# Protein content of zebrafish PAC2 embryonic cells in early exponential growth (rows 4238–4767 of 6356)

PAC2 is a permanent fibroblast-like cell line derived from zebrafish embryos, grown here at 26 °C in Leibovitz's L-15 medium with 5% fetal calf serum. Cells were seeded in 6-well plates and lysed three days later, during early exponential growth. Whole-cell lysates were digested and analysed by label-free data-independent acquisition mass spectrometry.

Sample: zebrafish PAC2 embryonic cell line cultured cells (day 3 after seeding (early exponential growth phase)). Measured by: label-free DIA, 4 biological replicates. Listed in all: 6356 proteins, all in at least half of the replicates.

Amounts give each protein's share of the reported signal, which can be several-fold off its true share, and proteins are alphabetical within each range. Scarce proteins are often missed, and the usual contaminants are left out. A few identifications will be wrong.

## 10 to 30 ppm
- A0A8M1PZ09
- A0A8M1QLH0
- A0A8M1RH31
- A0A8M1RTL2
- A0A8M2BB60
- A0A8M2BFC8
- A0A8M2BK69
- A0A8M2BLR5
- A0A8M3AIA9
- A0A8M3AQX4
- A0A8M3AWR6
- A0A8M3BE96
- A0A8M6YZM1
- A0A8M6Z1D1
- A0A8M6Z281
- A0A8M6Z3X0
- A0A8M6Z8C5
- A0A8M6Z8X4
- A0A8M9NZA4
- A0A8M9P0C3
- A0A8M9P2C3
- A0A8M9P4Q6
- A0A8M9P5P1
- A0A8M9P6B2
- A0A8M9P9A3
- A0A8M9PAR8
- A0A8M9PBH8
- A0A8M9PI63
- A0A8M9PIX7
- A0A8M9PP14
- A0A8M9PRK7
- A0A8M9PS55
- A0A8M9PSK5
- A0A8M9Q957
- A0A8M9QAR3
- A0A8M9QB73
- A0A8M9QDR3
- A0A8M9QL68
- aagab, Alpha- and gamma-adaptin-binding protein p34
- acoxl, Acyl-coenzyme A oxidase
- actr8, Actin-related protein 8
- adam10a, Disintegrin and metalloproteinase domain-containing protein 10
- adam8a, A disintegrin and metalloproteinase domain 8a
- adam8b, ADAM metallopeptidase domain 8b
- agtrap, Angiotensin II receptor-associated protein
- ahctf1, AT hook-containing transcription factor 1
- aktip, AKT-interacting protein
- alg8, Alpha-1,3-glucosyltransferase
- alg9, Mannosyltransferase
- ankrd13a, Ankyrin repeat domain-containing protein 13A isoform X1
- antxr1c, Anthrax toxin receptor 1
- apc2, Adenomatous polyposis coli protein 2
- arfip2b, Arfaptin-2b isoform X7
- arfrp1, ADP-ribosylation factor-related protein 1
- arhgap10, Rho GTPase-activating protein 10
- arhgef25a, Rho guanine nucleotide exchange factor 25
- arhgef39, Rho guanine nucleotide exchange factor (GEF) 39
- arid1aa, AT-rich interactive domain-containing protein 1A isoform X1
- arih1, E3 ubiquitin-protein ligase arih1
- arl15b, ADP-ribosylation factor-like protein 15
- armc1, Armadillo repeat-containing protein 1
- armh3, Armadillo-like helical domain-containing protein 3
- atad2b, ATPase family AAA domain-containing protein 2
- atp1b3b, Sodium/potassium-transporting ATPase subunit beta
- atp2a1, Calcium-transporting ATPase
- atpaf1, ATP synthase mitochondrial F1 complex assembly factor 1
- atxn3, ubiquitinyl hydrolase 1
- aurka, non-specific serine/threonine protein kinase
- b2ml, Beta-2-microglobulin
- b4galt1l, Beta-1,4-galactosyltransferase
- babam1, BRISC and BRCA1-A complex member 1
- bcar1, Breast cancer anti-estrogen resistance protein 1
- bcas2, Pre-mRNA-splicing factor SPF27
- bcas3, BCAS3 microtubule associated cell migration factor
- bcl2l1, Bcl-2-like protein 1
- bcs1l, Mitochondrial chaperone BCS1
- bin2b, Bridging integrator 2b
- bmal2, Aryl hydrocarbon receptor nuclear translocator-like 2
- brat1, Integrator complex assembly factor BRAT1
- capn1, Calpain-1 catalytic subunit
- capn5a, Calpain-5a
- carhsp1, Calcium-regulated heat-stable protein 1
- caska, Peripheral plasma membrane protein CASK
- castor1, Cytosolic arginine sensor for mTORC1 subunit 1
- ccdc12, Coiled-coil domain containing 12
- ccdc22, Coiled-coil domain-containing protein 22
- ccdc80, Coiled-coil domain-containing protein 80
- ccdc93, Coiled-coil domain-containing protein 93
- cd2bp2, CD2 antigen cytoplasmic tail-binding protein 2
- cdan1, Codanin-1
- cdc42bpab, Serine/threonine-protein kinase MRCK alpha
- cdc42ep5, CDC42 effector protein (Rho GTPase-binding) 5
- cdh11, Cadherin 11, osteoblast
- cdk7, Cyclin-dependent kinase 7
- cdkn2aip, CDKN2A-interacting protein isoform X2
- chaf1a, Chromatin assembly factor 1 subunit A
- chd1, Chromodomain helicase DNA-binding protein 1
- chmp1b, Charged multivesicular body protein 1b
- chmp4c, Charged multivesicular body protein 4c
- chpfa, Hexosyltransferase
- chrac1, Chromatin accessibility complex protein 1
- chst6, Sulfotransferase
- churc1, Protein Churchill
- clcn6, Chloride channel protein
- clip1a, CAP-Gly domain-containing linker protein 1 isoform X3
- clpxb, ATP-dependent clpX-like chaperone, mitochondrial
- cmc1, COX assembly mitochondrial protein
- cmtm3, CKLF-like MARVEL transmembrane domain-containing 3
- cmtr1, Cap-specific mRNA (nucleoside-2'-O-)-methyltransferase 1
- cnbpb, CCHC-type zinc finger, nucleic acid-binding protein b
- cnksr1, Connector enhancer of kinase suppressor of ras 1 isoform X2
- cnot11, CCR4-NOT transcription complex subunit 11
- cnpy2, Canopy 2
- cntf, Ciliary neurotrophic factor
- coasy, Bifunctional coenzyme A synthase
- col18a1a, Collagen type XVIII alpha 1 chain a isoform X2
- copz2, Coatomer subunit zeta
- coq9, Ubiquinone biosynthesis protein
- cox5ba, Cytochrome c oxidase subunit 5B, mitochondrial
- cpne3, Copine-3
- cpped1, Serine/threonine-protein phosphatase CPPED1
- crabp1b, Cellular retinoic acid-binding protein 1b
- csde1, Cold shock domain-containing protein E1
- cux1b, Protein CASP
- cwc15, Protein CWC15 homolog
- cwf19l1, CWF19-like protein 1
- cygb2, Cytoglobin-2
- d2hgdh, D-2-hydroxyglutarate dehydrogenase, mitochondrial
- dcp2, m7GpppN-mRNA hydrolase
- dctn6, Dynactin subunit 6
- ddx54, ATP-dependent RNA helicase DDX54
- dgcr8, Microprocessor complex subunit DGCR8
- dhdds, Alkyl transferase
- dhrsx, Polyprenol dehydrogenase
- dhx37, Activating signal cointegrator 1 complex subunit 3
- dlc1, Rho GTPase-activating protein 7
- dlg3, Disks large homolog 3 isoform X16
- dmap1, DNA methyltransferase 1-associated protein 1
- dnajc21, DnaJ homolog subfamily C member 21
- dnajc3a, DnaJ homolog subfamily C member 3
- dnajc3b, DnaJ homolog subfamily C member 3
- dnajc5ab, DnaJ homolog subfamily C member 5
- dnmt3bb.1, DNA (cytosine-5-)-methyltransferase
- dtd2, D-aminoacyl-tRNA deacylase 2
- dusp11, RNA/RNP complex-1-interacting phosphatase
- dusp12, Dual specificity protein phosphatase 12
- dysf, Dysferlin
- edil3a, EGF-like repeat and discoidin I-like domain-containing protein 3 isoform X1
- eefsec, Selenocysteine-specific elongation factor
- efr3b, Protein EFR3 homolog B
- eif1, Eukaryotic translation initiation factor 1
- emc8, Cox4 neighbor
- epn1a, Epsin-1
- eps15l1a, Epidermal growth factor receptor substrate 15-like 1 isoform X5
- erlec1, Endoplasmic reticulum lectin
- esco2, N-acetyltransferase ESCO2
- esrra, Steroid hormone receptor ERR1 isoform X1
- evla, Ena/VASP-like protein
- exoc3, Exocyst complex component 3
- exoc4, Exocyst complex component Sec8
- exoc5, Exocyst complex component 5
- exoc8, Exocyst complex component 8
- exosc1, Exosome complex component CSL4
- faah, Fatty-acid amide hydrolase 1
- fam120b, Constitutive coactivator of peroxisome proliferator-activated receptor gamma isoform X1
- fam20b, Glycosaminoglycan xylosylkinase
- fam210b, Zgc:112435
- fam49a, Family with sequence similarity 49 member A
- fam76b, Protein FAM76B
- fastk, Fas-activated serine/threonine kinase
- fastkd5, FAST kinase domain-containing protein 5, mitochondrial isoform X2
- fkbp15b, peptidylprolyl isomerase
- fkbpl, FK506-binding protein-like
- frmd8, FERM domain-containing protein 8
- fstl1b, Follistatin-related protein 1
- gaa2, Lysosomal alpha-glucosidase isoform X3
- gabarapa, GABA(A) receptor associated protein
- gid8b/gid8a, Glucose-induced degradation protein 8-B homolog
- gk5, Glycerol kinase 5
- gli2b, GLI-Kruppel family member 2b
- glmna, Glomulin, FKBP associated protein a isoform X1
- gna11a, Guanine nucleotide-binding protein subunit alpha
- gnl3l, FLJ10613-like
- golga7, Golgin subfamily A member 7
- golim4a, Golgi integral membrane protein 4a
- golph3a, Golgi phosphoprotein 3
- gpc5c, Glypican-5 isoform X1
- gpd1a, Glycerol-3-phosphate dehydrogenase [NAD(+)]
- gpkow, G-patch domain and KOW motifs-containing protein
- gpn1, GPN-loop GTPase
- grb10b, Growth factor receptor-bound protein 10 isoform X1
- grk4, G protein-coupled receptor kinase
- gsdmeb, Deafness, autosomal dominant 5
- gtdc1, tRNA-queuosine alpha-mannosyltransferase
- gtf2e1, General transcription factor IIE subunit 1
- gtf2h3, General transcription factor IIH subunit 3
- gtpbp10, GTP-binding protein 10
- gtpbp1l, GTP-binding protein 1
- gtpbp6, Putative GTP-binding protein 6
- gxylt2, UDP-D-xylose:beta-D-glucoside alpha-1,3-D-xylosyltransferase
- h6pd, GDH/6PGL endoplasmic bifunctional protein
- hdac4, Histone deacetylase
- heatr6, HEAT repeat-containing protein 6
- hells, Proliferation-associated SNF2-like protein
- hexa, Beta-hexosaminidase
- hgsnat, Heparan-alpha-glucosaminide N-acetyltransferase isoform X2
- higd1a, HIG1 domain family member 1A, mitochondrial
- hira, Protein HIRA
- hmces, Abasic site processing protein HMCES
- hmox2a, Heme oxygenase
- homer3b, Homer protein homolog 3b
- hs2st1b, Heparan sulfate 2-O-sulfotransferase 1
- hsd17b7, 3-keto-steroid reductase/17-beta-hydroxysteroid dehydrogenase 7
- hspb7, Heat shock protein beta-7
- htatsf1, 17S U2 SnRNP complex component HTATSF1
- htt, Huntingtin
- hycc1, Hyccin
- ift122, Intraflagellar transport protein 122 homolog
- ikbkg, NF-kappa-B essential modulator
- im:6907446, Ashwin
- im:7138535, Im:7138535
- ints3, Integrator complex subunit 3
- ipo13b, Importin-13
- iqsec1b, IQ motif and SEC7 domain-containing protein 1 isoform X7
- irak4, Interleukin-1 receptor-associated kinase 4
- irf3, Interferon regulatory factor 3
- isy1, Pre-mRNA-splicing factor ISY1 homolog
- jam3b, Junctional adhesion molecule 3B
- junba, JunB proto-oncogene, AP-1 transcription factor subunit a isoform X1
- junbb, Transcription factor JunB
- kcmf1, E3 ubiquitin-protein ligase KCMF1
- kctd5a, BTB/POZ domain-containing protein KCTD5a
- kidins220b, Kinase D-interacting substrate of 220 kDa B
- kif1b, plus-end-directed kinesin ATPase
- kif20a, Kinesin-like protein
- kif2c, Kinesin-like protein
- kif5bb, Kinesin-like protein
- kifc1, Kinesin-like protein
- kin, DNA/RNA-binding protein KIN17
- ksr1b, non-specific serine/threonine protein kinase
- lacc1, Purine nucleoside phosphorylase LACC1
- lace1b, Lactation elevated protein 1 homolog B
- lactb2, Endoribonuclease LACTB2
- lage3, L antigen family member 3
- ldhd, Probable D-lactate dehydrogenase, mitochondrial
- limch1b, LIM and calponin homology domains 1b
- limk2, LIM domain kinase 2
- lin7b, Protein lin-7 homolog
- lmf2a, Lipase maturation factor
- LOC101883771, Integrase catalytic domain-containing protein
- LOC103909810, von Willebrand factor A domain-containing protein 5A
- LOC795051, Neuroblast differentiation-associated protein AHNAK-like
- lsm5, U6 snRNA-associated Sm-like protein LSm5
- lsp1b, Lymphocyte specific protein 1 b isoform 1
- ltn1, E3 ubiquitin-protein ligase listerin
- luc7l3, Luc7-like protein 3 isoform 1
- lurap1, Leucine rich adaptor protein 1
- luzp1, Leucine zipper protein 1
- malt1, Mucosa-associated lymphoid tissue lymphoma translocation protein 1 isoform X1
- map3k15, mitogen-activated protein kinase kinase kinase
- map4k3a, Mitogen-activated protein kinase kinase kinase kinase
- mark2a, MAP/microtubule affinity-regulating kinase 3
- mars2, Methionine--tRNA ligase, mitochondrial
- mcfd2, Mcfd2 protein
- med1, Mediator of RNA polymerase II transcription subunit 1
- med14, Mediator of RNA polymerase II transcription subunit 14
- memo1, Protein MEMO1
- mesd, LRP chaperone MESD
- mettl2a, tRNA N(3)-cytidine methyltransferase METTL2
- mideasb, ELM2 and Myb/SANT-like domain containing 1b
- mlst8, Target of rapamycin complex subunit lst8
- mphosph10, U3 small nucleolar ribonucleoprotein protein MPP10
- mphosph6, M-phase phosphoprotein 6
- mroh1, Maestro heat-like repeat family member 1
- mrpl16, Large ribosomal subunit protein uL16m
- mrpl48, Large ribosomal subunit protein mL48
- mrps21, 28S ribosomal protein S21, mitochondrial
- mtfr1l, Mitochondrial fission regulator 1-like
- mtss1, Protein MTSS 1 isoform X2
- myo1ea, Osteoclast-stimulating factor 1
- naa20, N-alpha-acetyltransferase 20
- naga, Alpha-galactosidase
- nampt2, Nicotinamide phosphoribosyltransferase
- narfl, Cytosolic Fe-S cluster assembly factor narfl
- nav1a, Neuron navigator 1
- nbeal1, Neurobeachin-like protein 2
- nck2b, Cytoplasmic protein
- ndrg2, Protein NDRG2
- ndufab1a, Acyl carrier protein
- nelfcd, Negative elongation factor C/D
- nenf, Nenf protein
- nfia, Nuclear factor 1
- nid1a, Nidogen 1a
- nipblb, Nipped-B-like protein B
- nmnat1, Nicotinamide-nucleotide adenylyltransferase
- noa1, Nitric oxide-associated 1
- nol7, Nucleolar protein 7
- nol8, Nucleolar protein 8
- nol9, Polynucleotide 5'-hydroxyl-kinase NOL9
- npm3, Nucleophosmin/nucleoplasmin, 3
- nrp1a, Neuropilin-1a
- nrp1b, Neuropilin
- nrp2a, Neuropilin
- nsa2, Ribosome biogenesis protein NSA2 homolog
- nt5c3, Cytosolic 5'-nucleotidase 3
- nucb2b, Nucleobindin 2b
- nup188, Nucleoporin NUP188
- nup210, Nuclear pore membrane glycoprotein 210
- oplah, 5-oxoprolinase
- orc2, Origin recognition complex subunit 2
- orc4, Origin recognition complex subunit 4
- orc5, Origin recognition complex subunit 5
- ormdl2, ORM1-like protein
- osbpl11, Oxysterol-binding protein
- osbpl3b, Oxysterol-binding protein
- oscp1b, Organic solute carrier partner 1b
- otub1a, Ubiquitin thioesterase
- oxnad1, Oxidoreductase NAD-binding domain-containing protein 1
- oxsm, 3-oxoacyl-[acyl-carrier-protein] synthase
- p3h3, procollagen-proline 3-dioxygenase
- pax6b, Paired box protein Pax-6
- paxx, PAXX non-homologous end joining factor
- pbk, Lymphokine-activated killer T-cell-originated protein kinase homolog
- pbrm1l, Protein polybromo-1
- pcdh1gb2, Protocadherin cluster 1 gamma 5
- pcdh7b, Protocadherin-7b
- pcmt, Protein-L-isoaspartate(D-aspartate) O-methyltransferase
- pdcd4a, Programmed cell death protein 4
- pdp1, [Pyruvate dehydrogenase [acetyl-transferring]]-phosphatase 1, mitochondrial
- peds1b, Transmembrane protein 189
- pef1, Peflin
- pex16, Peroxisomal membrane protein PEX16
- pgs1, CDP-diacylglycerol--glycerol-3-phosphate 3-phosphatidyltransferase
- pias1b, E3 SUMO-protein ligase PIAS1 isoform X1
- pik3ca, Phosphatidylinositol 4,5-bisphosphate 3-kinase catalytic subunit alpha isoform
- pik3cb, phosphatidylinositol-4,5-bisphosphate 3-kinase
- pik3r4, non-specific serine/threonine protein kinase
- pip4k2aa, Phosphatidylinositol 5-phosphate 4-kinase type-2 alpha
- pkn1a, protein kinase C
- pld2, Phospholipase
- plekha1b, Pleckstrin homology domain-containing family A member 1 isoform X1
- plekhs1.3, Uncharacterized protein LOC557029
- pof1b, POF1B actin binding protein
- polb, DNA polymerase beta
- pold3, DNA polymerase delta subunit 3
- polr1d, DNA-directed RNA polymerases I and III subunit RPAC2
- polr3b, DNA-directed RNA polymerase subunit beta
- polr3h, DNA-directed RNA polymerase subunit
- pou2f1b, POU domain protein
- ppdpfb, Pancreatic progenitor cell differentiation and proliferation factor B
- ppm1aa, Protein phosphatase 1A
- ppp1r2, Protein phosphatase 1, regulatory (inhibitor) subunit 2
- prpf38b, Pre-mRNA-splicing factor 38B
- prrc1, Protein PRRC1
- psen2, Presenilin-2
- psme3ip1, PSME3-interacting protein isoform X2
- ptbp3, Polypyrimidine tract-binding protein 1
- ptgfrna, Prostaglandin F2 receptor inhibitor
- ptk2aa, Focal adhesion kinase 1
- ptpn12, Tyrosine-protein phosphatase non-receptor type 12
- ptprea, Receptor-type tyrosine-protein phosphatase epsilon
- ptprga, protein-tyrosine-phosphatase
- ptprma, Receptor-type tyrosine-protein phosphatase kappa
- pwp1, Periodic tryptophan protein 1 homolog
- qrich1, Glutamine-rich 1
- qrsl1, Glutamyl-tRNA(Gln) amidotransferase subunit A, mitochondrial
- rabgef1, Rab5 GDP/GTP exchange factor isoform X6
- rad21b, RAD21 cohesin complex component b
- rapgef2b, Rap guanine nucleotide exchange factor 2
- raph1b, Ras-associated and pleckstrin homology domains-containing protein 1b isoform 1
- rbpms2a, RNA-binding protein, mRNA-processing factor 2a
- rbsn, Rabenosyn-5
- rcn3, Reticulocalbin 3, EF-hand calcium binding domain
- reep3a, Receptor expression-enhancing protein
- relb, Transcription factor RelB isoform X1
- rell1, RELT-like 1
- retreg2, Reticulophagy regulator 2 isoform X1
- rftn1b, Raftlin isoform X1
- rfx1b, MHC class II regulatory factor RFX1 isoform X2
- rgn, Regucalcin
- rhot2, Mitochondrial Rho GTPase 2
- rin3, Ras and Rab interactor 3
- riok3, Serine/threonine-protein kinase RIO3
- rmdn1, Regulator of microtubule dynamics protein 1
- rnaseh2c, Ribonuclease H2 subunit C
- rnf181, E3 ubiquitin-protein ligase RNF181
- rnf2, E3 ubiquitin-protein ligase RING2
- rnf40, E3 ubiquitin protein ligase
- rnf7, RING-box protein 2
- romo1, Reactive oxygen species modulator 1
- rpf1, Ribosome production factor 1
- rpusd2, Pseudouridylate synthase RPUSD2
- rxraa, Retinoic acid receptor RXR-alpha-A
- rxrba, Retinoic acid receptor RXR-beta-A
- scamp3, Secretory carrier-associated membrane protein
- scara3, Scavenger receptor class A member 3 isoform X2
- scyl1, N-terminal kinase-like protein
- sdad1, Protein SDA1 homolog
- sdc2, Syndecan
- sde2, Splicing regulator SDE2
- sdr42e1, Short-chain dehydrogenase/reductase family 42E member 1
- sec22a, SEC22 homolog A, vesicle-trafficking protein
- sft2d3, Vesicle transport protein
- sgf29, SAGA-associated factor 29
- sgtb, Small glutamine-rich tetratricopeptide repeat-containing protein beta isoform X1
- shoc2, Leucine-rich repeat protein SHOC-2
- shpk, Sedoheptulokinase
- si:busm1-57f23.1, Si:busm1-57f23.1
- si:ch211-218c6.8, Apoptosis facilitator Bcl-2-like protein 14
- si:ch211-51e12.7, Novel protein
- si:ch211-71m22.1, Phospholipid scramblase
- si:ch73-173p19.1, Si:ch73-173p19.1
- si:dkey-12j5.1, Si:dkey-12j5.1
- si:dkey-187a12.4, Uncharacterized protein si:dkey-187a12.4 isoform X1
- si:dkey-208m12.2, CD276 antigen homolog
- si:dkey-32e23.4, Dynamin-1-like protein
- si:dkey-34d22.1, Discoidin, CUB and LCCL domain-containing protein 1
- si:dkey-7j14.6, Si:dkey-7j14.6
- si:dkeyp-84f3.5, Si:dkeyp-84f3.5
- sin3ab, Paired amphipathic helix protein Sin3a
- sin3b, Paired amphipathic helix protein Sin3b
- sirt6, NAD-dependent protein deacylase sirtuin-6
- six5, Homeobox protein six4.3
- slbp, Histone RNA hairpin-binding protein isoform 1
- slc16a1b, Monocarboxylate transporter 1
- slc25a10b, Mitochondrial dicarboxylate carrier
- slc25a22a, Mitochondrial glutamate carrier 1
- slc25a32b, Solute carrier family 25 member 32
- slc25a35, Solute carrier family 25 member 35
- slc29a2, Equilibrative nucleoside transporter 2
- slc35a2, UDP-galactose translocator isoform X2
- slc35d1b, Solute carrier family 35 member D1b
- slc36a1, Proton-coupled amino acid transporter 1
- slc43a3b, Solute carrier family 43 member 3b
- slc44a1a, Choline transporter-like protein
- slmapa, Sarcolemmal membrane-associated protein
- smad3b, Mothers against decapentaplegic homolog
- smarcd1, SWI/SNF-related matrix-associated actin-dependent regulator of chromatin subfamily D member 1
- snx7, Sorting nexin 7
- spast, Spastin
- spc24, Kinetochore protein Spc24
- specc1, Cytospin-A
- spina, Spindlin-1
- sptlc2a, serine C-palmitoyltransferase
- srsf4, Serine and arginine-rich-splicing factor 4
- st3gal3b, CMP-N-acetylneuraminate-beta-1,4-galactoside alpha-2,3-sialyltransferase
- stat1b, Signal transducer and activator of transcription
- stim2b, Stromal interaction molecule 2
- ston1, General transcription factor IIA, 1-like
- sts, Steroid sulfatase (microsomal), isozyme S
- stxbp2, Syntaxin-binding protein 2
- taf6, Transcription initiation factor TFIID subunit 6
- tbc1d13, TBC1 domain family member 13
- tbc1d22a, C22orf4-like protein
- tbc1d9b, TBC1 domain family member 9B
- tbca, Tubulin-specific chaperone A
- tbl1xr1b, F-box-like/WD repeat-containing protein TBL1XR1b
- tcf3b, Transcription factor E2-alpha
- tcof1, Uncharacterized protein tcof1 isoform X2
- tdg.1, G/T mismatch-specific thymine DNA glycosylase
- tex10, Testis-expressed protein 10 homolog
- tgm1l1, Protein-glutamine gamma-glutamyltransferase K
- thrap3b, Thyroid hormone receptor-associated protein 3b
- timeless, Timeless circadian clock
- timm22, Mitochondrial import inner membrane translocase subunit TIM22
- timm29, Mitochondrial import inner membrane translocase subunit Tim29
- tlcd3a, Ceramide synthase
- tmem120aa, Transmembrane protein 120A-A
- tmem176, Transmembrane protein 176
- tmem209, Transmembrane protein 209
- tmem263, Transmembrane protein 263
- tor2a, Torsin
- tpk2, Si:dkey-6n6.2
- tpx2, Targeting protein for Xklp2 isoform X2
- tra2b, Transformer-2 protein homolog alpha
- trappc6b, Trafficking protein particle complex subunit 6b
- trir, Telomerase RNA component interacting RNase
- trmt5, tRNA (guanine(37)-N(1))-methyltransferase
- trmt61a, tRNA (adenine(58)-N(1))-methyltransferase catalytic subunit TRMT61A
- trpt1, tRNA 2'-phosphotransferase 1
- trub1, Pseudouridylate synthase TRUB1
- tsnax, Translin-associated protein X
- tspy, Testis specific protein Y-linked isoform X1
- tubgcp4, Gamma-tubulin complex component
- txndc15, Thioredoxin domain-containing protein 15 precursor
- tyw1, S-adenosyl-L-methionine-dependent tRNA 4-demethylwyosine synthase TYW1
- uba5, Ubiquitin-like modifier-activating enzyme 5
- ube2h, Ubiquitin-conjugating enzyme E2 H
- ube2r2, E2 ubiquitin-conjugating enzyme
- ubr5, E3 ubiquitin-protein ligase UBR5
- ubr7, Putative E3 ubiquitin-protein ligase UBR7
- ubxn7, UBX domain-containing protein 7
- ufsp2, Ufm1-specific protease 2
- usp11, Ubiquitin carboxyl-terminal hydrolase
- utp25, U3 small nucleolar RNA-associated protein 25 homolog
- uxs1, UDP-glucuronic acid decarboxylase 1
- vamp4, Vesicle-associated membrane protein 4
- vbp1, Prefoldin subunit 3
- vcpip1, Deubiquitinating protein VCPIP1
- veph, Ventricular zone-expressed PH domain-containing protein
- vps72a, Vacuolar protein sorting-associated protein 72 homolog
- vps8, Vacuolar protein sorting-associated protein 8 homolog
- waca, WW domain-containing adapter protein with coiled-coil
- washc4, WASH complex subunit 4
- wdr20a, WD repeat-containing protein 20
- wdr3, WD repeat-containing protein 3
- wdr37, WD repeat-containing protein 37
- wdr45, WD repeat domain phosphoinositide-interacting protein 4
- wdr74, WD repeat domain 74
- wu:fu71h07, Uncharacterized protein LOC570464 precursor
- xirp2a, Xin actin-binding repeat-containing 2a
- yif1a, Protein YIF1A
- yif1b, Protein YIF1B
- yipf1, Protein YIPF
- yrdc, Threonylcarbamoyl-AMP synthase
- ythdc1, YTH domain-containing family protein
- zbedx, Uncharacterized protein LOC569044
- zbtb20, Zinc finger and BTB domain-containing protein 20
- zfyve1, Zinc finger FYVE domain-containing protein 1
- zfyve21, Zinc finger FYVE domain-containing protein 21
- zgc:109753, Fish-egg lectin-like isoform X1
- zgc:110843, Uncharacterized protein LOC541492
- zgc:123305, Zgc:123305
- zgc:153675, Uncharacterized protein isoform X1
- zgc:171857, Zgc:171857 protein
- zgc:66101, Serine/threonine-protein kinase SIK3 homolog
- zmym4.2, Uncharacterized protein isoform X2
- znf280d, Zinc finger protein 280D
- znf593, Zinc finger protein 593
- zzef1, Zinc finger ZZ-type and EF-hand domain-containing protein 1 isoform X1